# Methylenetetrahydrofolate reductase (EC 1.5.1.20) (BT_3821), Bacteroides thetaiotaomicron

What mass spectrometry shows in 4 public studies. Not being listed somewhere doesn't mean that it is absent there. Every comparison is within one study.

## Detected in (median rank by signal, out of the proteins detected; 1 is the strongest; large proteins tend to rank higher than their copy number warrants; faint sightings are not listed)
cultured cells (Bacteroides thetaiotaomicron with Agathobacter rectalis)	#350 of 2000 (1 study)
cultured cells	#760 of 1900 (4 studies, 380 to 840)

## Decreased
whole cells of Bacteroides thetaiotaomicron VPI-5482 | rokA (glucokinase) deletion vs wild type | 1.6x (n=5)
whole cells of Bacteroides thetaiotaomicron VPI-5482 | rokA deletion in ppGpp0 background vs ppGpp0 alone | 1.5x (n=6)